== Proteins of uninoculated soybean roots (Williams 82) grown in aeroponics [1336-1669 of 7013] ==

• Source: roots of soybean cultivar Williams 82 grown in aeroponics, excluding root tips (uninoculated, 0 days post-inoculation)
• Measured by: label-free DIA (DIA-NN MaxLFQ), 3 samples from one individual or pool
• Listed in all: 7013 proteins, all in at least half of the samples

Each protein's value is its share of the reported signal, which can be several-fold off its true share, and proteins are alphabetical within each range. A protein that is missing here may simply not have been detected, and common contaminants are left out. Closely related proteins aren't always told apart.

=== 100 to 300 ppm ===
• 4-coumarate--CoA ligase (4CL2) [Q8S5C1]
• Uncharacterized protein (A0A0R0F2K3)
• Legumain prodomain domain-containing protein (A0A0R0GB14)
• MHD domain-containing protein (A0A0R0GNH6)
• Nascent polypeptide-associated complex subunit beta (A0A0R0H141)
• Low-density receptor-like protein (A0A0R0HMG3)
• Threonylcarbamoyl-AMP synthase (A0A0R0HTK4)
• Methylcrotonoyl-CoA carboxylase subunit alpha, mitochondrial (A0A0R0HXH4)
• Fibronectin type III-like domain-containing protein (A0A0R0IB08)
• Clp R domain-containing protein (A0A0R0IV62)
• Acyl-CoA oxidase (A0A0R0KF64)
• HMG box domain-containing protein (A0A0R0KFD0)
• non-specific serine/threonine protein kinase (A0A0R0L0E8)
• NAD-dependent epimerase/dehydratase domain-containing protein (A0A0R0LDW8)
• leucine--tRNA ligase (A0A0R0LJG5)
• DNA-directed RNA polymerase RpoA/D/Rpb3-type domain-containing protein (A0A0R4J3R4)
• H(+)-exporting diphosphatase (A0A0R4J4T0)
• 3-isopropylmalate dehydrogenase (A0A0R4J5B5)
• Aspartate aminotransferase (AAT) [O48548]
• Aldehyde dehydrogenase domain-containing protein (ALDH2C8) [I1L4H0]
• Annexin (ANNEXIN) [G3E7M9]
• 3-hydroxyisobutyryl-CoA hydrolase (B0M1A0)
• Uncharacterized protein (C6SXN0)
• AP complex subunit sigma (C6SZU4)
• Acyl carrier protein (C6T456)
• Haloacid dehalogenase-like hydrolase domain-containing protein Sgpp (C6T7T3)
• ATP synthase subunit gamma, mitochondrial (C6T8L7)
• Uncharacterized protein (C6TIE6)
• Catalase-3 (CAT3) [O48560]
• NADP-dependent oxidoreductase domain-containing protein (CHR3) [I1MQN4]
• Peptidyl-prolyl cis-trans isomerase (CYP24) [C6SV97]
• EF1Bgamma class glutathione S-transferase (EF1Bgamma1) [I1KNS9]
• alanine transaminase (GLYMA_01G026700) [I1J547]
• Protein PLANT CADMIUM RESISTANCE 9-like (GLYMA_01G084000) [I1J6M6]
• Thaumatin-like protein (GLYMA_01G217700) [A0A0R0LK39]
• Histidine kinase/HSP90-like ATPase domain-containing protein (GLYMA_02G124500) [I1JEL6]
• SSD domain-containing protein (GLYMA_02G310900) [A0A368UNA6]
• Cytochrome P450 (GLYMA_03G021200) [I1JKJ6]
• MSP domain-containing protein (GLYMA_03G032100) [I1JKU5]
• Peptidase M24 domain-containing protein (GLYMA_03G055500) [I1JLC4]
• Uncharacterized protein (GLYMA_03G061100) [K7KD73]
• Glyceraldehyde-3-phosphate dehydrogenase (GLYMA_03G092700) [I1JMB4]
• inorganic diphosphatase (GLYMA_03G172700) [A0A0R0KVT1]
• ATP phosphoribosyltransferase (GLYMA_03G176400) [I1JPH8]
• Ribosomal protein L19 (GLYMA_03G211000) [A0A0R0KSG7]
• Large ribosomal subunit protein uL15/eL18 domain-containing protein (GLYMA_03G234600) [I1JR91]
• Mevalonate kinase (GLYMA_03G239000) [I1JRE0]
• 40S ribosomal protein S19 (GLYMA_04G132900) [I1JW21]
• Uncharacterized protein (GLYMA_04G177700) [I1JX17]
• Succinate dehydrogenase subunit 7B, mitochondrial (GLYMA_04G179700) [C6SYY0]
• RRM domain-containing protein (GLYMA_04G190100) [I1JXD7]
• L-lactate dehydrogenase (GLYMA_05G058100) [A0A0R0JRB0]
• Uncharacterized protein (GLYMA_06G056000) [I1K8G3]
• caffeate O-methyltransferase (GLYMA_06G137100) [A0A0R4J3I5]
• Peroxidase (GLYMA_06G145300) [A0A0R0JSG7]
• Glyoxylate/succinic semialdehyde reductase 1 (GLYMA_07G059800) [I1KHZ3]
• Alpha/beta hydrolase fold-3 domain-containing protein (GLYMA_07G211000) [I1KLY2]
• ER-binding immunoglobulin protein BIP2 (GLYMA_08G025900) [I1KPN5]
• Vacuolar protein 14 C-terminal Fig4-binding domain-containing protein (GLYMA_08G045800) [A0A0R0IKU5]
• Prefoldin subunit 6 (GLYMA_08G046600) [I1KQC4]
• Beta-galactosidase (GLYMA_08G111000) [Q6X0N7]
• Acid phosphatase (GLYMA_08G200200) [A0A368UIN5]
• Glutaredoxin domain-containing protein (GLYMA_08G209900) [A0A0R0IQ81]
• Methylthioribose-1-phosphate isomerase (GLYMA_09G070700) [A0A0R0IDW9]
• 60S ribosomal protein L22-2 (GLYMA_10G151200) [I1LB97]
• sulfate adenylyltransferase (GLYMA_10G242600) [I1LDY8]
• Soluble NSF attachment protein 11 (GLYMA_11G234500) [I1LMW7]
• CRAL-TRIO domain-containing protein (GLYMA_12G001900) [I1LNP2]
• Enoyl reductase (ER) domain-containing protein (GLYMA_12G015300) [I1LP48]
• Nudix hydrolase domain-containing protein (GLYMA_13G072500) [A0A0R0GRC9]
• Uncharacterized protein (GLYMA_13G075200) [A0A368UH74]
• dTMP kinase (GLYMA_13G277200) [I1M384]
• DUF642 domain-containing protein (GLYMA_13G362800) [I1M5Q9]
• FAS1 domain-containing protein (GLYMA_14G005300) [A0A0R0G7B7]
• H15 domain-containing protein (GLYMA_14G215200) [I1MBW3]
• Bet v I/Major latex protein domain-containing protein (GLYMA_15G146000) [I1MGJ7]
• Phosphoglycerate kinase (GLYMA_15G261900) [A0A0R0GFW6]
• Inosine-5'-monophosphate dehydrogenase (GLYMA_15G263100) [I1MJD7]
• Uncharacterized protein (GLYMA_16G008900) [A0A0R0FJI5]
• 60S ribosomal protein L13 (GLYMA_16G106300) [I1MMI6]
• chitinase (GLYMA_16G173000) [I1MPC4]
• Ubiquitin carboxyl-terminal hydrolase (GLYMA_17G145500) [I1MV53]
• phosphoribosylformylglycinamidine synthase (GLYMA_18G036300) [I1MZA8]
• Enoyl reductase (ER) domain-containing protein (GLYMA_18G298200) [A0A0R4J5U6]
• Bifunctional inhibitor/plant lipid transfer protein/seed storage helical domain-containing protein (GLYMA_19G002300) [I1N5L5]
• HIT domain-containing protein (GLYMA_19G067800) [I1N7B1]
• Ricin B lectin domain-containing protein (GLYMA_19G109000) [I1N859]
• Carboxypeptidase (GLYMA_19G128100) [I1N8P9]
• Cupin type-2 domain-containing protein (GLYMA_19G243000) [I1NC74]
• Glycine cleavage system H protein (GLYMA_20G019600) [I1NDC6]
• AB hydrolase-1 domain-containing protein (GLYMA_20G044100) [I1NDY7]
• Dihydrolipoamide acetyltransferase component of pyruvate dehydrogenase complex (GLYMA_20G189500) [A0A0R0EDH2]
• Peroxidase (GLYMA_20G241800) [A0A0R0ERX9]
• Peptidyl-prolyl cis-trans isomerase (GLYMA_20G249300) [I1NJE8]
• Glutathione S-transferase 3 (GST3) [P46417]
• glutathione transferase (GSTU13) [Q9FQE5]
• Glutathione S-transferase (GSTU41) [Q9FQE8]
• Glutathione S-transferase (GSTU6) [I1JBT3]
• Harpin binding protein 1 (HrBP1) [Q5QJB6]
• Heat shock protein 90-1 (HSP90A1) [I1L314]
• ATP-dependent Clp protease proteolytic subunit (I1JBF6)
• Vta1/callose synthase N-terminal domain-containing protein (I1JJE3)
• C2 domain-containing protein (I1JKI9)
• Uncharacterized protein (I1JST7)
• Clp R domain-containing protein (I1JXP9)
• RRM domain-containing protein (I1K2P0)
• 3'(2'),5'-bisphosphate nucleotidase (I1K363)
• Aminotransferase class I/classII domain-containing protein (I1K4M0)
• Glutathione peroxidase (I1K5J0)
• Non-specific lipid-transfer protein (I1KTU5)
• Plasma membrane ATPase (I1LVP7)
• SGTA homodimerisation domain-containing protein (I1LW70)
• Pectin acetylesterase (I1MMH5)
• Dihydrolipoamide acetyltransferase component of pyruvate dehydrogenase complex (I1NFH4)
• Histone H2A/H2B/H3 domain-containing protein (I1NIX7)
• Isoflavone conjugate hydrolyzing beta glucosidase (ICHG) [I1LQF7]
• Isoflavone reductase (IFR) [I1LHU6]
• Uncharacterized protein (IMAT1) [I1N4L2]
• Kunitz trypsin inhibitor (KTI-1) [C6T586]
• Kunitz trypsin protease inhibitor (KTI-2) [B1ACD5]
• L-ascorbate peroxidase (LOC100170727) [B0M196]
• Long-chain-fatty-acid--CoA ligase (LOC100301904) [I1NGC4]
• 60S ribosomal protein L35 (LOC100305671) [C6SW56]
• DNA-directed RNA polymerase subunit (LOC100305979) [C6SXF5]
• NADH dehydrogenase [ubiquinone] 1 beta subcomplex subunit 7 (LOC100306450) [C6SZG1]
• Cytokinin riboside 5'-monophosphate phosphoribohydrolase (LOC100306704) [C6T0I5]
• Uncharacterized protein (LOC100499908) [I1JMP2]
• Protein DEFECTIVE IN EXINE FORMATION 1 (LOC100500591) [I1J769]
• GPI-anchored protein (LOC100527063) [C6T365]
• RRM domain-containing protein (LOC100527187) [C6T3K0]
• Uncharacterized protein (LOC100527245) [C6T3R2]
• UspA domain-containing protein (LOC100527357) [I1L7V7]
• CHCH domain-containing protein (LOC100527451) [C6T4D3]
• Dirigent protein (LOC100775617) [C6TAH7]
• Fumarylacetoacetase-like C-terminal domain-containing protein (LOC100775700) [A0A0R0J7Q6]
• RRM domain-containing protein (LOC100776220) [K7KWT9]
• Glycosyltransferase (LOC100776416) [I1KE79]
• Prolyl endopeptidase (LOC100776544) [I1JSY1]
• Translocon-associated protein subunit alpha (LOC100777232) [I1LIQ4]
• Alpha/beta hydrolase fold-3 domain-containing protein (LOC100777262) [I1NGN1]
• Beta-adaptin-like protein (LOC100777522) [I1JAF7]
• Mitochondrial-processing peptidase subunit beta, mitochondrial (LOC100777553) [I1N1W7]
• Uncharacterized protein (LOC100777567) [I1JQZ7]
• Alpha-galactosidase (LOC100777954) [I1LNG1]
• Uncharacterized protein (LOC100777972) [I1JT95]
• Enhancer of mRNA-decapping protein 4 WD40 repeat region domain-containing protein (LOC100778070) [I1L069]
• NADP-dependent oxidoreductase domain-containing protein (LOC100779078) [I1KEA0]
• Oxalate--CoA ligase (LOC100779306) [I1L367]
• MPN domain-containing protein (LOC100779549) [I1NB01]
• Exocyst complex component Sec3 PIP2-binding N-terminal domain-containing protein (LOC100779844) [I1MXT2]
• adenylate kinase (LOC100779881) [I1L8Q5]
• AAA+ ATPase domain-containing protein (LOC100780098) [K7KL57]
• Uncharacterized protein (LOC100780325) [I1KIP9]
• non-specific serine/threonine protein kinase (LOC100780344) [K7MB08]
• Uncharacterized protein (LOC100780375) [A0A0R0I9G1]
• MGS-like domain-containing protein (LOC100780790) [I1LLH3]
• Acyl-coenzyme A oxidase (LOC100780811) [I1LS94]
• 2-hydroxyacyl-CoA lyase (LOC100781584) [I1MBN8]
• RNA helicase (LOC100781619) [I1KUU8]
• MHD domain-containing protein (LOC100781636) [I1MSR1]
• RmlD-like substrate binding domain-containing protein (LOC100781643) [I1MUS3]
• Mitochondrial Rho GTPase (LOC100781897) [I1NIY9]
• Nucleotidyl transferase domain-containing protein (LOC100782402) [I1N6T7]
• AAA+ ATPase domain-containing protein (LOC100782652) [I1KAA7]
• Protein HEAT INTOLERANT 4-like (LOC100782686) [I1KT90]
• Uncharacterized protein (LOC100782933) [I1N4C1]
• procollagen-proline 4-dioxygenase (LOC100783075) [C6TJY4]
• cholestenol Delta-isomerase (LOC100783250) [I1L4E2]
• Translation initiation factor IF2/IF5 domain-containing protein (LOC100783618) [I1JHM4]
• Uncharacterized protein (LOC100783652) [C6TMV9]
• anthranilate synthase (LOC100783691) [I1NF54]
• Uncharacterized protein (LOC100783725) [I1K9S1]
• Protein CROWDED NUCLEI 4 (LOC100783880) [I1K2H3]
• Eukaryotic translation initiation factor 3 subunit J (LOC100783973) [I1L3W4]
• Isovaleryl-CoA dehydrogenase, mitochondrial (LOC100784046) [K7LTG4]
• Prefoldin subunit 5 (LOC100784222) [I1NF56]
• Importin N-terminal domain-containing protein (LOC100785130) [I1KAV1]
• Calcium-transporting ATPase (LOC100785768) [I1LA34]
• Xanthoxin dehydrogenase (LOC100786658) [A0A0R4J4G7]
• BAG domain-containing protein (LOC100786683) [A0A0R0GZS9]
• PCI domain-containing protein (LOC100787034) [I1JT00]
• TOG domain-containing protein (LOC100787600) [I1KSC8]
• DSBA-like thioredoxin domain-containing protein (LOC100787661) [I1KWJ3]
• Protein kinase domain-containing protein (LOC100788033) [I1MTI4]
• Vesicle-fusing ATPase (LOC100788150) [I1LTU5]
• Spermidine hydroxycinnamoyl transferase (LOC100788434) [I1N0U6]
• Cation-transporting P-type ATPase N-terminal domain-containing protein (LOC100788807) [I1NA25]
• Phosphatidylinositol-specific phospholipase C X domain-containing protein (LOC100789013) [I1LPN5]
• NAD-dependent epimerase/dehydratase domain-containing protein (LOC100789070) [C6TE08]
• Proteasome assembly chaperone 1 (LOC100789132) [I1JEN8]
• MI domain-containing protein (LOC100789296) [I1JGR4]
• caffeate O-methyltransferase (LOC100789402) [A0A0R4J3N6]
• Uncharacterized protein (LOC100789613) [I1KZB1]
• Eukaryotic translation initiation factor 3 subunit F (LOC100790913) [I1LMP4]
• Peptidase A1 domain-containing protein (LOC100791245) [K7MQS3]
• Hyaluronan/mRNA-binding protein domain-containing protein (LOC100791259) [I1JMQ3]
• Polyvinylalcohol dehydrogenase (LOC100791552) [K7LFR7]
• Ras-related protein RHN1 (LOC100791620) [A0A0R4J4F2]
• Prohibitin (LOC100791896) [I1KW20]
• Calcium-transporting ATPase (LOC100791934) [I1JGA0]
• Carboxypeptidase (LOC100792057) [A0A0R0FVK4]
• Glycosyltransferase (LOC100792386) [I1KDT9]
• Carboxypeptidase (LOC100792645) [K7LIK2]
• Complex III subunit 9 (LOC100792906) [K7LZZ5]
• NAD(P)H dehydrogenase (quinone) (LOC100793045) [I1LSS9]
• Flavin-containing monooxygenase (LOC100793203) [I1LGN1]
• GDP-L-fucose synthase (LOC100793356) [I1N344]
• Eukaryotic translation initiation factor 3 subunit I (LOC100793485) [I1J582]
• CCT-theta (LOC100793494) [I1JD52]
• Lipoxygenase (LOC100793614) [I1KHC6]
• 2,4-dienoyl-CoA reductase [(3E)-enoyl-CoA-producing] (LOC100793630) [C6TMK2]
• Electron transfer flavoprotein subunit alpha (LOC100793964) [I1KEH3]
• Peroxidase (LOC100793973) [A0A0R0GIU4]
• SUMO-activating enzyme subunit (LOC100794304) [I1M0W3]
• Protein kinase domain-containing protein (LOC100794478) [I1KAY9]
• Ribonuclease (LOC100794481) [I1KBV2]
• UBA domain-containing protein (LOC100794687) [I1KS98]
• Complex III subunit II (LOC100794691) [I1KV08]
• GMP synthase [glutamine-hydrolyzing] (LOC100794993) [I1K6H8]
• DM2 domain-containing protein (LOC100795307) [I1LIF9]
• WPP domain-containing protein (LOC100795339) [I1NGB7]
• N-hydroxycinnamoyl/benzoyltransferase 2 (LOC100795679) [Q00M88]
• Protein RETICULATA-RELATED 4, chloroplastic (LOC100796187) [I1LIJ9]
• WPP domain-containing protein (LOC100796487) [K7K8E5]
• Exocyst complex component Sec8 (LOC100796673) [I1LCX3]
• Heat shock 70 kDa protein, mitochondrial (LOC100796791) [I1KL72]
• Zeta toxin domain-containing protein (LOC100796923) [I1NI49]
• acetylornithine transaminase (LOC100797501) [K7L145]
• STI1/HOP DP domain-containing protein (LOC100797622) [C6TDJ3]
• Phosducin thioredoxin-like domain-containing protein (LOC100797814) [I1LVI1]
• UDP-glucose:glycoprotein glucosyltransferase (LOC100797897) [I1KUN0]
• Large ribosomal subunit protein uL15/eL18 domain-containing protein (LOC100798197) [C6SYJ4]
• RanBD1 domain-containing protein (LOC100798469) [I1LDC1]
• Serine/threonine-protein phosphatase (LOC100799218) [C6TNW7]
• Nicotinate phosphoribosyltransferase (LOC100799223) [I1K246]
• Eukaryotic translation initiation factor 3 subunit D (LOC100799613) [I1MEK0]
• 26S proteasome non-ATPase regulatory subunit 2 homolog (LOC100799779) [I1KEY6]
• Lipoxygenase (LOC100800451) [I1NGD0]
• Alpha-1,4 glucan phosphorylase (LOC100800659) [I1LWR4]
• ADP/ATP translocase (LOC100800843) [K7M3H5]
• AT-hook motif nuclear-localized protein (LOC100801730) [I1K0I8]
• Uncharacterized protein (LOC100801797) [C6SVU3]
• Pectate lyase superfamily protein domain-containing protein (LOC100801823) [A0A0R0KR00]
• Sucrose synthase (LOC100802045) [K7MZJ0]
• threonine--tRNA ligase (LOC100802879) [I1JC08]
• 40S ribosomal protein S24 (LOC100802918) [C6TAW2]
• DJ-1/PfpI domain-containing protein (LOC100803116) [I1LV54]
• Uncharacterized protein (LOC100803217) [I1MT80]
• NADH:flavin oxidoreductase/NADH oxidase N-terminal domain-containing protein (LOC100803581) [I1MSB3]
• Peroxidase (LOC100803619) [I1JL04]
• Plastid lipid-associated protein/fibrillin conserved domain-containing protein (LOC100803742) [I1J4S3]
• t-SNARE coiled-coil homology domain-containing protein (LOC100804155) [I1NA77]
• Uncharacterized protein (LOC100804284) [I1MVZ2]
• Plasma membrane ATPase (LOC100804422) [I1MGZ2]
• mannosyl-glycoprotein endo-beta-N-acetylglucosaminidase (LOC100804658) [I1MYZ6]
• Eukaryotic translation initiation factor 3 subunit L (LOC100804691) [I1JUS7]
• ABC-type xenobiotic transporter (LOC100804807) [I1L0Z7]
• Uncharacterized protein (LOC100805334) [I1J4K5]
• NADH-cytochrome b5 reductase (LOC100805390) [A0A0R0KKK6]
• mannosyl-glycoprotein endo-beta-N-acetylglucosaminidase (LOC100806533) [A0A0R0G9J8]
• Shikimate O-hydroxycinnamoyltransferase (LOC100806561) [I1KVP1]
• L-gulonolactone oxidase (LOC100806810) [I1NCQ4]
• Cytochrome b-c1 complex subunit Rieske, mitochondrial (LOC100806917) [C6THW5]
• Beta-adaptin-like protein (LOC100807007) [I1LG61]
• t-SNARE coiled-coil homology domain-containing protein (LOC100807404) [C6THU9]
• Uncharacterized protein (LOC100807439) [I1KSD7]
• Peptidase M1 leukotriene A4 hydrolase/aminopeptidase C-terminal domain-containing protein (LOC100807911) [I1NJ89]
• Ferredoxin--NADP reductase, chloroplastic (LOC100807968) [C6TIM5]
• MINDY deubiquitinase domain-containing protein (LOC100808340) [I1JA20]
• Serine/threonine protein kinase (LOC100808383) [C6TDV2]
• Gfo/Idh/MocA-like oxidoreductase N-terminal domain-containing protein (LOC100808473) [I1M540]
• Gelsolin-like domain-containing protein (LOC100808499) [I1MH05]
• D-3-phosphoglycerate dehydrogenase (LOC100808771) [I1NFX7]
• L-ascorbate oxidase (LOC100808812) [A0A0R4J4T7]
• V-type proton ATPase subunit D (LOC100808847) [I1KGT4]
• Protein kinase domain-containing protein (LOC100808907) [I1JJV5]
• Ubiquitin receptor RAD23 (LOC100809066) [C6TIN6]
• non-specific serine/threonine protein kinase (LOC100809324) [I1LTF6]
• NADP-dependent oxidoreductase domain-containing protein (LOC100809400) [C6TI51]
• Ribonuclease (LOC100809534) [I1K565]
• pyruvate decarboxylase (LOC100809553) [I1M1V8]
• glutamate--tRNA ligase (LOC100809656) [I1LAX4]
• Palmitoyl-protein thioesterase 1 (LOC100809770) [K7K4Y8]
• MHD domain-containing protein (LOC100809800) [I1JC59]
• EF-hand domain-containing protein (LOC100809896) [I1M329]
• Aldose 1-epimerase (LOC100809972) [I1L456]
• Glycosyltransferase (LOC100810117) [I1MIG3]
• Signal recognition particle subunit SRP72 (LOC100810125) [K7L5V1]
• Peroxidase (LOC100810392) [A0A0R4J4T3]
• DUF1682 family protein (LOC100810915) [I1LTD1]
• Peroxidase (LOC100811277) [A0A0R0HPI8]
• 4-coumarate--CoA ligase-like 5 (LOC100811344) [I1MBZ0]
• Polyadenylate-binding protein (LOC100811385) [I1MXM6]
• Signal recognition particle 54 kDa protein (LOC100811698) [I1KGZ5]
• Phosphoglycerate mutase family protein (LOC100811704) [I1KJM9]
• Alpha-galactosidase (LOC100812330) [I1N3A6]
• GrpE protein homolog (LOC100812682) [C6TCW7]
• glutamine--tRNA ligase (LOC100812875) [I1LEV4]
• 3-hydroxyisobutyryl-CoA hydrolase (LOC100813160) [I1KQ42]
• Importin N-terminal domain-containing protein (LOC100813443) [K7LSJ2]
• RING-type E3 ubiquitin transferase (LOC100813786) [I1LLV0]
• CS domain-containing protein (LOC100813799) [C6TKE3]
• Malate synthase (LOC100813906) [I1MUM8]
• Purple acid phosphatase (LOC100814531) [I1K0B0]
• Aminotransferase class I/classII domain-containing protein (LOC100814682) [I1JZ89]
• adenylate kinase (LOC100814972) [I1MUN1]
• Isopenicillin N synthase-like Fe(2+) 2OG dioxygenase domain-containing protein (LOC100815288) [I1MLV5]
• Succinate dehydrogenase [ubiquinone] iron-sulfur subunit, mitochondrial (LOC100815377) [A0A0R4J5X9]
• Laccase (LOC100815672) [I1JHH8]
• MI domain-containing protein (LOC100815729) [I1JXE8]
• Plastid lipid-associated protein/fibrillin conserved domain-containing protein (LOC100815867) [I1JG19]
• AB hydrolase-1 domain-containing protein (LOC100816070) [I1JCP7]
• Histidinol dehydrogenase, chloroplastic (LOC100816684) [I1MG54]
• Cyclase family protein (LOC100816766) [C6TFP5]
• Selenoprotein O (LOC100817183) [I1NJC2]
• Eukaryotic translation initiation factor 3 subunit B (LOC100817394) [I1KJQ5]
• Uncharacterized protein (LOC100817693) [I1LL67]
• Pyruvate kinase (LOC100818193) [I1LDJ1]
• Succinate dehydrogenase [ubiquinone] flavoprotein subunit, mitochondrial (LOC100818379) [I1LHR8]
• Pyrophosphate--fructose 6-phosphate 1-phosphotransferase subunit alpha (LOC100819847) [I1ND14]
• Uncharacterized protein (LOC100820063) [I1M751]
• SH3 domain-containing protein (LOC100820088) [I1KSJ8]
• phosphoglycerate mutase (2,3-diphosphoglycerate-independent) (LOC100820155) [A0A0R0F2Z4]
• Prolyl endopeptidase (LOC100820540) [I1NF29]
• DEAD-box ATP-dependent RNA helicase 8 (LOC106794117) [I1JKB0]
• Uncharacterized protein (LOC547838) [I1KPN3]
• Proliferating cell nuclear antigen (LOC548079) [C6TGY7]
• Protein kinase domain-containing protein (LYK4) [A0A0R0LHZ4]
• Mitogen-activated protein kinase (MAPK2) [Q5K6N6]
• inositol-3-phosphate synthase (MIPS2) [Q2MJR5]
• Adenylyltransferase and sulfurtransferase MOCS3 (MOCS3) [I1JJC5]
• Polygalacturonase inhibiting protein (pgip3) [Q0WX03]
• Adenylosuccinate synthetase, chloroplastic (PURA) [I1N933]
• UDP-glycosyltransferase 708D1 (UGT708D1) [I1L3T1]